**Yars2 – Tyrosine--tRNA ligase, mitochondrial in Rattus norvegicus [Q5I0L3]**

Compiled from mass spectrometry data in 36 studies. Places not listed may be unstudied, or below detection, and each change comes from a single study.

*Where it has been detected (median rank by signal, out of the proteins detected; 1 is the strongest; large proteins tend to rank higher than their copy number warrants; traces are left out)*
R28 cells | #1200 of 4200 (1 study)
left ventricle | #1700 of 5400 (1 study)
heart | #1600 of 4600 (5 studies, 1300 to 3000)
right ventricle | #1700 of 5300 (1 study)
nucleus accumbens | #1900 of 5900 (2 studies, 1700 to 2100)
kidney tubules | #1900 of 5900 (1 study)
liver | #1800 of 3800 (6 studies, 1200 to 3000)
heart ventricle | #1500 of 2100 (1 study)
heart left ventricle | #1900 of 3600 (2 studies, 1600 to 2300)
glomerulus | #2700 of 6200 (1 study)
RCS cells | #2000 of 3400 (1 study)
kidney | #3100 of 7600 (2 studies, 2500 to 3700)
INS-1E cells | #3500 of 10000 (1 study)
frontal cortex | #2700 of 5800 (2 studies, 2600 to 2800)
right atrium | #2800 of 5700 (1 study)
left atrium | #2800 of 5600 (1 study)
hippocampus | #3200 of 6800 (4 studies, 2000 to 3800)
heart primordium | #3400 of 7200 (1 study)
cultured neuronal cells | #3200 of 6300 (1 study)
INS-1 cells | #3000 of 5000 (1 study)
atrial cardiomyocytes | #2800 of 4400 (1 study)
primitive heart tube | #3700 of 7100 (1 study)
medial prefrontal cortex | #3000 of 4500 (1 study)
spinal cord | #3500 of 6200 (3 studies, 2700 to 4200)
cerebellar white matter | #3200 of 4900 (1 study)
cortical neurons | #3100 of 4700 (1 study)
cerebellum molecular layer | #3600 of 5100 (1 study)
bone marrow mesenchymal stromal cells | #4800 of 7300 (1 study)

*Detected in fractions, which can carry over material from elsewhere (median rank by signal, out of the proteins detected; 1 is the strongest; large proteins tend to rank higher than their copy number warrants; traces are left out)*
INS-1E cells, membranes | #1800 of 9300 (1 study)

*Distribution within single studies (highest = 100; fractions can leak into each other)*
left ventricle 100, right ventricle 99, right atrium 35, left atrium 30
fractions of INS-1E cells: membranes 100, whole 38, nucleus 18

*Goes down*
cryoapplication spinal cord injury site vs intact (15 h), in spinal cord of adult Sprague-Dawley rats: 1.6x (n=2)

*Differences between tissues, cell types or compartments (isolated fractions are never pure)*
membrane fraction vs total lysate, in Rattus norvegicus INS-1E cells: 2.1x higher (n=3)
nucleus vs total lysate, in Rattus norvegicus INS-1E cells: 2.1x lower (n=3)
left atrium vs left ventricle, in heart tissue of rats: 3.2x lower (n=3)
right atrium vs right ventricle, in heart tissue of rats: 2.7x lower (n=3)